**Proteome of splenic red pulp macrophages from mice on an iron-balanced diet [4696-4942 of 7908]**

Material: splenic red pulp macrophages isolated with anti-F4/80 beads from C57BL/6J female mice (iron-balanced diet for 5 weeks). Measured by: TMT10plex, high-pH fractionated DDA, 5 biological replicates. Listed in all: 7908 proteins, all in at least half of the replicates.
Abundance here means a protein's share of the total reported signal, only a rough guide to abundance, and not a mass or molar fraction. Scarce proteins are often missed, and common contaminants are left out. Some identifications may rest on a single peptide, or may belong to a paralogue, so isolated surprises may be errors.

| rank | gene | protein id | description | abundance (ppm) |
| --- | --- | --- | --- | --- |
| 4696 | Qki | Q9QYS9 | KH domain-containing RNA-binding protein QKI | 31 |
| 4697 | Lmbrd1 | Q8K0B2 | Lysosomal cobalamin transport escort protein LMBD1 | 31 |
| 4698 | Fkbp1a | F6X9I3 | Peptidyl-prolyl cis-trans isomerase | 31 |
| 4699 | Ear6 | Q923L7 | Ear6 protein | 31 |
| 4700 | Mrpl10 | Q3TBW2 | Large ribosomal subunit protein uL10m | 31 |
| 4701 | Zc3h7a | E9PWW6 | Protein Zc3h7a | 31 |
| 4702 | Alg14 | Q9D081 | UDP-N-acetylglucosamine transferase subunit ALG14 | 31 |
| 4703 | Crip1 | A0A0G2JEK2 | Cysteine-rich protein 1 | 31 |
| 4704 | Ppm1f | Q8CGA0 | Protein phosphatase 1F | 31 |
| 4705 | Dcun1d2 | G5E8Q5 | DCN1-like protein | 31 |
| 4706 | Dus1l | B1ATU5 | tRNA-dihydrouridine(16/17) synthase | 31 |
| 4707 | Fdx2 | Q9CPW2 | Ferredoxin-2, mitochondrial | 31 |
| 4708 | Slfn2 | Q9Z0I6 | Schlafen family member 2 | 31 |
| 4709 | Atl2 | Q6PA06 | Atlastin-2 | 31 |
| 4710 | P2ry13 | Q9D8I2 | P2Y purinoceptor 13 | 31 |
| 4711 | Pars2 | A8Y5T6 | Probable proline--tRNA ligase, mitochondrial | 31 |
| 4712 | Pphln1 | G3X959 | Periphilin 1, isoform CRA_a | 31 |
| 4713 | Tubgcp4 | Q543T6 | Gamma-tubulin complex component | 31 |
| 4714 | Uevld | Q3U1V6 | Ubiquitin-conjugating enzyme E2 variant 3 | 31 |
| 4715 | Zbtb1 | Q5YB37 | Brain specific protein 2 | 31 |
| 4716 | Mcoln1 | Q99J21 | Mucolipin-1 | 31 |
| 4717 | Tubgcp6 | E9Q6P4 | Gamma-tubulin complex component 6 | 31 |
| 4718 | Mafb | P54841 | Transcription factor MafB | 31 |
| 4719 | Zc3h7b | F8VPP8 | Protein Zc3h7b | 31 |
| 4720 | Mocs2 | F6ZGI7 | Molybdopterin synthase sulfur carrier subunit | 31 |
| 4721 | Ina | P46660 | Alpha-internexin | 30 |
| 4722 | Gstm5 | P48774 | Glutathione S-transferase Mu 5 | 30 |
| 4723 | Atr | Q9JKK8 | Serine/threonine-protein kinase ATR | 30 |
| 4724 | Rnf141 | H3BJB4 | MCG121921, isoform CRA_b | 30 |
| 4725 | Atp8a2 | P98200 | Phospholipid-transporting ATPase IB | 30 |
| 4726 | Ppp2ca | P63330 | Serine/threonine-protein phosphatase 2A catalytic subunit alpha isoform | 30 |
| 4727 | Zwilch | G3X9Z0 | Protein zwilch homolog | 30 |
| 4728 | Ttc33 | Q9D6K7 | Tetratricopeptide repeat protein 33 | 30 |
| 4729 | Serf2 | A2ARQ2 | Small EDRK-rich factor 2 | 30 |
| 4730 | Ttc27 | Q8CD92 | Tetratricopeptide repeat protein 27 | 30 |
| 4731 | Gstt2 | Q61133 | Glutathione S-transferase theta-2 | 30 |
| 4732 | Cuta | D5MCW4 | Protein CutA | 30 |
| 4733 | Ndufa7 | Q9Z1P6 | NADH dehydrogenase [ubiquinone] 1 alpha subcomplex subunit 7 | 30 |
| 4734 | Bach1 | P97302 | Transcription regulator protein BACH1 | 30 |
| 4735 | Smarcd1 | Q61466 | SWI/SNF-related matrix-associated actin-dependent regulator of chromatin subfamily D member 1 | 30 |
| 4736 | Dph7 | Q9CYU6 | Diphthine methyltransferase | 30 |
| 4737 | Cisd1 | Q91WS0 | CDGSH iron-sulfur domain-containing protein 1 | 30 |
| 4738 | Hypk | Q9CR41 | Huntingtin-interacting protein K | 30 |
| 4739 | Accs | A2AIG8 | 1-aminocyclopropane-1-carboxylate synthase-like protein 1 | 30 |
| 4740 | Pef1 | Q8BFY6 | Peflin | 30 |
| 4741 | Hmgn2 | A3KGL9 | Non-histone chromosomal protein HMG-17 | 30 |
| 4742 | Med4 | Q9CQA5 | Mediator of RNA polymerase II transcription subunit 4 | 30 |
| 4743 | Mto1 | G5E889 | Mitochondrial translation optimization 1 homolog (S. cerevisiae), isoform CRA_b | 30 |
| 4744 | Arhgef10l | A2AWP6 | Rho guanine nucleotide exchange factor 10-like protein | 30 |
| 4745 | Mblac1 | Q8BWY4 | Metallo-beta-lactamase domain-containing protein 1 | 30 |
| 4746 | Fcho1 | Q8K285 | F-BAR domain only protein 1 | 30 |
| 4747 | Foxl2 | O88470 | Forkhead box protein L2 | 30 |
| 4748 | Krit1 | Q6S5J6 | Krev interaction trapped protein 1 | 30 |
| 4749 | Slc29a3 | Q99P65 | Equilibrative nucleoside transporter 3 | 30 |
| 4750 | Asap2 | D3YX85 | Arf-GAP with SH3 domain, ANK repeat and PH domain-containing protein 2 | 30 |
| 4751 | Fcgr1 | P26151 | High affinity immunoglobulin gamma Fc receptor I | 30 |
| 4752 | C2cd2 | E9Q3C1 | C2 domain-containing protein 2 | 30 |
| 4753 | Bckdhb | Q6P3A8 | 2-oxoisovalerate dehydrogenase subunit beta, mitochondrial | 30 |
| 4754 | Setd6 | Q9CWY3 | N-lysine methyltransferase SETD6 | 30 |
| 4755 | Dpagt1 | P42867 | UDP-N-acetylglucosamine--dolichyl-phosphate N-acetylglucosaminephosphotransferase | 30 |
| 4756 | Cdk16 | Q04735 | Cyclin-dependent kinase 16 | 30 |
| 4757 | Zkscan8 | Q8BSL0 | Protein Zkscan8 | 30 |
| 4758 | Vamp8 | A0A0R4J0R1 | Vesicle-associated membrane protein 8 | 30 |
| 4759 | Stx16 | F6X4N5 | Syntaxin-16 | 30 |
| 4760 | Rims3 | Q14BY7 | Regulating synaptic membrane exocytosis 3 | 30 |
| 4761 | Tspan14 | Q8QZY6 | Tetraspanin-14 | 30 |
| 4762 | Trmt112 | Q9DCG9 | Multifunctional methyltransferase subunit TRM112-like protein | 30 |
| 4763 | Lmf1 | Q3U3R4 | Lipase maturation factor 1 | 30 |
| 4764 | Thoc7 | Q7TMY4 | THO complex subunit 7 homolog | 30 |
| 4765 | Nf2 | P46662 | Merlin | 30 |
| 4766 | LRWD1 | Q8BUI3 | Leucine-rich repeat and WD repeat-containing protein 1 | 30 |
| 4767 | Taf7 | Q9R1C0 | Transcription initiation factor TFIID subunit 7 | 30 |
| 4768 | Zer1 | Q80ZJ6 | Protein zer-1 homolog | 30 |
| 4769 | Uqcr10 | Q5NCJ9 | Cytochrome b-c1 complex subunit 9 | 30 |
| 4770 | Zbp1 | A2APF7 | Z-DNA-binding protein 1 | 30 |
| 4771 | Isg20 | Q9JL16 | Interferon-stimulated gene 20 kDa protein | 30 |
| 4772 | Serpinb9b | Q9DAV6 | Protein Serpinb9b | 30 |
| 4773 | Gna15 | P30678 | Guanine nucleotide-binding protein subunit alpha-15 | 30 |
| 4774 | Cdc42ep4 | A2A6Q2 | Cdc42 effector protein 4 | 29 |
| 4775 | Map3k7 | Q543B5 | Mitogen activated protein kinase kinase kinase 7, isoform CRA_a | 29 |
| 4776 | Surf2 | P09926 | Surfeit locus protein 2 | 29 |
| 4777 | Tspo | P50637 | Translocator protein | 29 |
| 4778 | Scaper | F8VQ70 | Protein Scaper | 29 |
| 4779 | Tor3a | Q9ER38 | Torsin-3A | 29 |
| 4780 | Commd2 | Q497T6 | COMM domain containing 2 | 29 |
| 4781 | Polr3e | Q9CZT4 | DNA-directed RNA polymerase III subunit RPC5 | 29 |
| 4782 | Derl1 | Q99J56 | Derlin-1 | 29 |
| 4783 | Rcbtb2 | E9Q3B1 | RCC1 and BTB domain-containing protein 2 | 29 |
| 4784 | Fbxo7 | Q3U7U3 | F-box only protein 7 | 29 |
| 4785 | Pot1b | H7BX60 | Protein Pot1b | 29 |
| 4786 | Hexim1 | Q8R409 | Protein HEXIM1 | 29 |
| 4787 | Cox15 | Q8BJ03 | Heme A synthase COX15 | 29 |
| 4788 | Sco1 | Q5SUC9 | Protein SCO1 homolog, mitochondrial | 29 |
| 4789 | Creb1 | Q01147 | Cyclic AMP-responsive element-binding protein 1 | 29 |
| 4790 | Cdk17 | Q8K0D0 | Cyclin-dependent kinase 17 | 29 |
| 4791 | Ndufa13 | Q9ERS2 | NADH dehydrogenase [ubiquinone] 1 alpha subcomplex subunit 13 | 29 |
| 4792 | Gpr132 | Q9Z282 | Probable G-protein coupled receptor 132 | 29 |
| 4793 | Cnnm3 | Q32NY4 | Metal transporter CNNM3 | 29 |
| 4794 | Jak3 | A0A0R4J0R7 | Tyrosine-protein kinase | 29 |
| 4795 | Tmem168 | Q91VX9 | Transmembrane protein 168 | 29 |
| 4796 | Ecsit | A0A0R4J174 | Evolutionarily conserved-signaling intermediate in Toll pathway, mitochondrial | 29 |
| 4797 | Ccnk | O88874 | Cyclin-K | 29 |
| 4798 | Sqstm1 | Q64337 | Sequestosome-1 | 29 |
| 4799 | Lrrc41 | Q8K1C9 | Leucine-rich repeat-containing protein 41 | 29 |
| 4800 | Gpr108 | Q91WD0 | Protein GPR108 | 29 |
| 4801 | Skap1 | Q3UUV5 | Src kinase-associated phosphoprotein 1 | 29 |
| 4802 | Tlk1 | Q8C0V0 | Serine/threonine-protein kinase tousled-like 1 | 29 |
| 4803 | Zfp947 | Q8BIQ6 | Predicted gene, EG210853 | 29 |
| 4804 | Myo5b | G3X9Y9 | Myosin Vb, isoform CRA_a | 29 |
| 4805 | Cenpc | P49452 | Centromere protein C | 29 |
| 4806 | Gstz1 | Q9WVL0 | Maleylacetoacetate isomerase | 29 |
| 4807 | Marf1 | Q8BJ34 | Meiosis regulator and mRNA stability factor 1 | 29 |
| 4808 | Brpf1 | A0A0N4SUS4 | Protein Brpf1 | 29 |
| 4809 | Pde6d | O55057 | Retinal rod rhodopsin-sensitive cGMP 3',5'-cyclic phosphodiesterase subunit delta | 29 |
| 4810 | Mthfr | A2A7F7 | Methylenetetrahydrofolate reductase | 29 |
| 4811 | Pitpnm2 | E9PYJ7 | Membrane-associated phosphatidylinositol transfer protein 2 | 29 |
| 4812 | Mrpl38 | Q8K2M0 | Large ribosomal subunit protein mL38 | 29 |
| 4813 | Txn2 | P97493 | Thioredoxin, mitochondrial | 29 |
| 4814 | Atp2b3 | Q0VF55 | Calcium-transporting ATPase | 29 |
| 4815 | Parp2 | O88554 | Poly [ADP-ribose] polymerase 2 | 29 |
| 4816 | Trim56 | A0A0R4J0Q6 | E3 ubiquitin-protein ligase TRIM56 | 29 |
| 4817 | Rabggtb | P53612 | Geranylgeranyl transferase type-2 subunit beta | 29 |
| 4818 | Tnip1 | D3Z2W0 | TNFAIP3-interacting protein 1 | 29 |
| 4819 | Paxx | Q8K0Y7 | Protein PAXX | 29 |
| 4820 | Pole3 | A0A0R4J091 | DNA polymerase epsilon subunit 3 | 29 |
| 4821 | Naa30 | E9QMB7 | N-alpha-acetyltransferase 30 | 29 |
| 4822 | Rida | P52760 | 2-iminobutanoate/2-iminopropanoate deaminase | 29 |
| 4823 | Pisd | E9PX91 | Phosphatidylserine decarboxylase proenzyme, mitochondrial | 29 |
| 4824 | Ube2f | Q9CY34 | NEDD8-conjugating enzyme UBE2F | 29 |
| 4825 | AK157302 | I3ITR1 | Iron-sulfur cluster assembly 1 homolog, mitochondrial | 29 |
| 4826 | Farp2 | Q91VS8 | FERM, ARHGEF and pleckstrin domain-containing protein 2 | 29 |
| 4827 | Foxp1 | A0A0R4J1H9 | Forkhead box protein P1 | 29 |
| 4828 | Dmac2l | Q9CRA7 | ATP synthase subunit s, mitochondrial | 29 |
| 4829 | Ccdc150 | Q8CDI7 | Coiled-coil domain-containing protein 150 | 29 |
| 4830 | Thap12 | Q9CUX1 | 52 kDa repressor of the inhibitor of the protein kinase | 29 |
| 4831 | Mfge8 | P21956 | Lactadherin | 29 |
| 4832 | Acd | Q5EE38 | Adrenocortical dysplasia protein | 29 |
| 4833 | Pafah2 | E9QNW6 | Platelet-activating factor acetylhydrolase 2, cytoplasmic | 29 |
| 4834 | Ssh2 | A0A0R4J2A0 | Protein phosphatase Slingshot homolog 2 | 29 |
| 4835 | Abhd6 | Q8R2Y0 | Monoacylglycerol lipase ABHD6 | 29 |
| 4836 | Ndufaf5 | A2APY7 | Arginine-hydroxylase NDUFAF5, mitochondrial | 28 |
| 4837 | Phkg2 | Q9DB30 | Phosphorylase b kinase gamma catalytic chain, liver/testis isoform | 28 |
| 4838 | Ahr | Q3U5D9 | Aryl hydrocarbon receptor | 28 |
| 4839 | Rbm42 | D3YYW8 | RNA-binding protein 42 | 28 |
| 4840 | Cant1 | Q8VCF1 | Soluble calcium-activated nucleotidase 1 | 28 |
| 4841 | Ddah2 | Q99LD8 | Putative hydrolase DDAH2 | 28 |
| 4842 | H2-DMa | P28078 | Class II histocompatibility antigen, M alpha chain | 28 |
| 4843 | Zfp825 | K7N5X2 | Protein Zfp825 | 28 |
| 4844 | Dnaaf5 | B9EJR8 | Dynein axonemal assembly factor 5 | 28 |
| 4845 | Ddx51 | Q6P9R1 | ATP-dependent RNA helicase DDX51 | 28 |
| 4846 | Pbxip1 | Q3TVI8 | Pre-B-cell leukemia transcription factor-interacting protein 1 | 28 |
| 4847 | Mettl1 | Q9Z120 | tRNA (guanine-N(7)-)-methyltransferase | 28 |
| 4848 | Atp13a3 | Q5XF89 | Polyamine-transporting ATPase 13A3 | 28 |
| 4849 | Slc6a6 | O35316 | Sodium- and chloride-dependent taurine transporter | 28 |
| 4850 | Ezh1 | A0A0R4J1C0 | Histone-lysine N-methyltransferase EZH1 | 28 |
| 4851 | Orc2 | Q543F8 | Origin recognition complex subunit 2 | 28 |
| 4852 | Emilin2 | Q3U1J9 | EMILIN-2 | 28 |
| 4853 | Atp11a | E9Q3G7 | Phospholipid-transporting ATPase | 28 |
| 4854 | Wdfy2 | Q8BUB4 | WD repeat and FYVE domain-containing protein 2 | 28 |
| 4855 | Klhl25 | Q8R2P1 | Kelch-like protein 25 | 28 |
| 4856 | Mavs | Q8VCF0 | Mitochondrial antiviral-signaling protein | 28 |
| 4857 | Pex1 | Q5BL07 | Peroxisomal ATPase PEX1 | 28 |
| 4858 | Wdtc1 | Q80ZK9 | WD and tetratricopeptide repeats protein 1 | 28 |
| 4859 | Gpr107 | Q148Z6 | Expressed sequence AI790205 | 28 |
| 4860 | Nxn | P97346 | Nucleoredoxin | 28 |
| 4861 | B4galt1 | P15535 | Beta-1,4-galactosyltransferase 1 | 28 |
| 4862 | Med6 | Q921D4 | Mediator of RNA polymerase II transcription subunit 6 | 28 |
| 4863 | Ltb4r1 | A7VJD3 | LTB4 receptor | 28 |
| 4864 | Ap5z1 | Q3U829 | AP-5 complex subunit zeta-1 | 28 |
| 4865 | Spryd7 | Q3TFQ1 | SPRY domain-containing protein 7 | 28 |
| 4866 | Cerk | Q8K4Q7 | Ceramide kinase | 28 |
| 4867 | Mid1 | B1AV01 | E3 ubiquitin-protein ligase Midline-1 | 28 |
| 4868 | Pip5k1a | D3YUY3 | Phosphatidylinositol 4-phosphate 5-kinase type-1 alpha | 28 |
| 4869 | Ppp2r5e | Q61151 | Serine/threonine-protein phosphatase 2A 56 kDa regulatory subunit epsilon isoform | 28 |
| 4870 | Nme4 | Q9WV84 | Nucleoside diphosphate kinase, mitochondrial | 28 |
| 4871 | Nenf | Q9CQ45 | Neudesin | 28 |
| 4872 | Xpc | P51612 | DNA repair protein complementing XP-C cells homolog | 28 |
| 4873 | Alg8 | Q6P8H8 | Dolichyl pyrophosphate Glc1Man9GlcNAc2 alpha-1,3-glucosyltransferase | 28 |
| 4874 | Tmem14c | Q9CQN6 | Transmembrane protein 14C | 28 |
| 4875 | Pfdn4 | E9Q6U4 | Prefoldin subunit 4 | 28 |
| 4876 | Qprt | Q91X91 | Nicotinate-nucleotide pyrophosphorylase [carboxylating] | 28 |
| 4877 | Gas6 | Q61592 | Growth arrest-specific protein 6 | 28 |
| 4878 | Oard1 | Q8R5F3 | ADP-ribose glycohydrolase OARD1 | 28 |
| 4879 | Gng5 | Q3UKC8 | Guanine nucleotide-binding protein subunit gamma | 28 |
| 4880 | Rab9 | Q0PD48 | MCG116026, isoform CRA_a | 28 |
| 4881 | Rhof | Q4VA10 | Ras homolog gene family, member f | 28 |
| 4882 | Nlrp1a | Q2LKU9 | NACHT, LRR and PYD domains-containing protein 1a | 28 |
| 4883 | Zmynd11 | D3YXX1 | Zinc finger MYND domain-containing protein 11 | 28 |
| 4884 | Mknk1 | A2A8W8 | MAP kinase-interacting serine/threonine kinase 1, isoform CRA_b | 28 |
| 4885 | Dnajc21 | E9Q8D0 | DnaJ homolog subfamily C member 21 | 28 |
| 4886 | Mmgt1 | Q8K273 | ER membrane protein complex subunit 5 | 28 |
| 4887 | Nt5dc2 | Q91X76 | 5'-nucleotidase domain containing 2 | 28 |
| 4888 | Pik3r2 | O08908 | Phosphatidylinositol 3-kinase regulatory subunit beta | 28 |
| 4889 | Osbpl3 | D3YTT6 | Oxysterol-binding protein | 28 |
| 4890 | Tex2 | A0A140LHL8 | Testis-expressed sequence 2 protein | 28 |
| 4891 | Stk11 | Q9WTK7 | Serine/threonine-protein kinase STK11 | 28 |
| 4892 | Pex5 | D3Z600 | Peroxisomal targeting signal 1 receptor | 28 |
| 4893 | Phaf1 | Q922R1 | Phagosome assembly factor 1 | 28 |
| 4894 | Alkbh3 | Q8K1E6 | Alpha-ketoglutarate-dependent dioxygenase alkB homolog 3 | 28 |
| 4895 | Arap2 | E9QP44 | Arf-GAP with Rho-GAP domain, ANK repeat and PH domain-containing protein 2 | 28 |
| 4896 | Jarid2 | G3UZT8 | Protein Jumonji | 28 |
| 4897 | Opa3 | Q505D7 | Optic atrophy 3 protein homolog | 28 |
| 4898 | Sppl2a | Q9JJF9 | Signal peptide peptidase-like 2A | 28 |
| 4899 | Nudt16 | A0A087WRE5 | U8 snoRNA-decapping enzyme | 28 |
| 4900 | Scin | Q60604 | Scinderin | 28 |
| 4901 | Slc25a46 | Q9CQS4 | Mitochondrial outer membrane protein SLC25A46 | 28 |
| 4902 | Dhrs9 | Q148Q4 | Dehydrogenase/reductase (SDR family) member 9 | 28 |
| 4903 | Ptpmt1 | Q66GT5 | Phosphatidylglycerophosphatase and protein-tyrosine phosphatase 1 | 28 |
| 4904 | D8Ertd738e | Q8R1F0 | Leydig cell tumor 10 kDa protein homolog | 27 |
| 4905 | Hvcn1 | Q3U2S8 | Voltage-gated hydrogen channel 1 | 27 |
| 4906 | Irf2bp1 | Q8R3Y8 | Interferon regulatory factor 2-binding protein 1 | 27 |
| 4907 | Nucb2 | P81117 | Nucleobindin-2 | 27 |
| 4908 | Utp11 | Q9CZJ1 | Probable U3 small nucleolar RNA-associated protein 11 | 27 |
| 4909 | Ubl4a | P21126 | Ubiquitin-like protein 4A | 27 |
| 4910 | Fbxo4 | Q8CHQ0 | F-box only protein 4 | 27 |
| 4911 | Ago3 | Q8CJF9 | Protein argonaute-3 | 27 |
| 4912 | Lrrc8a | Q80WG5 | Volume-regulated anion channel subunit LRRC8A | 27 |
| 4913 | Slc38a9 | Q8BGD6 | Neutral amino acid transporter 9 | 27 |
| 4914 | Q3TQI7 | Q3TQI7 | Splicing factor C9orf78 homolog | 27 |
| 4915 | Angpt1 | O08538 | Angiopoietin-1 | 27 |
| 4916 | Nmnat3 | Q99JR6 | Nicotinamide/nicotinic acid mononucleotide adenylyltransferase 3 | 27 |
| 4917 | Tigar | B2RWB7 | 9630033F20Rik protein | 27 |
| 4918 | Olfm4 | D3YYD0 | Olfactomedin-4 | 27 |
| 4919 | Mgat2 | Q921V5 | Alpha-1,6-mannosyl-glycoprotein 2-beta-N-acetylglucosaminyltransferase | 27 |
| 4920 | Zscan26 | F8WJ31 | Zinc finger and SCAN domain-containing protein 26 | 27 |
| 4921 | Zfx | B1ASD1 | Zinc finger X-chromosomal protein | 27 |
| 4922 | Peak1 | Q69Z38 | Inactive tyrosine-protein kinase PEAK1 | 27 |
| 4923 | Dynlrb1 | P62627 | Dynein light chain roadblock-type 1 | 27 |
| 4924 | Mrpl28 | Q9D1B9 | Large ribosomal subunit protein bL28m | 27 |
| 4925 | Golga5 | Q9QYE6 | Golgin subfamily A member 5 | 27 |
| 4926 | Stk19 | Q3TG64 | MCG134593, isoform CRA_a | 27 |
| 4927 | Dlgap4 | B1AZP2 | Disks large-associated protein 4 | 27 |
| 4928 | Ifngr1 | P15261 | Interferon gamma receptor 1 | 27 |
| 4929 | Clec4n | Q3U3M9 | C-type lectin domain family 6 member A | 27 |
| 4930 | Lpin1 | A0A0R4J0V3 | Phosphatidate phosphatase LPIN1 | 27 |
| 4931 | Ifi30 | Q9ESY9 | Gamma-interferon-inducible lysosomal thiol reductase | 27 |
| 4932 | 1110004F10Rik | A0A0U1RPJ7 | Protein 1110004F10Rik | 27 |
| 4933 | Eeig1 | Q78T81 | Early estrogen-induced gene 1 protein | 27 |
| 4934 | Upp1 | P52624 | Uridine phosphorylase 1 | 27 |
| 4935 | Dmap1 | Q9JI44 | DNA methyltransferase 1-associated protein 1 | 27 |
| 4936 | Slc35a1 | Q61420 | CMP-sialic acid transporter | 27 |
| 4937 | Selenow | P63300 | Selenoprotein W | 27 |
| 4938 | Cd9 | P40240 | CD9 antigen | 27 |
| 4939 | Il4i1 | A0A0R4J0C2 | L-amino-acid oxidase | 27 |
| 4940 | Aldh5a1 | B2RS41 | Aldhehyde dehydrogenase family 5, subfamily A1 | 27 |
| 4941 | Cry1 | P97784 | Cryptochrome-1 | 27 |
| 4942 | Nptn | P97300 | Neuroplastin | 27 |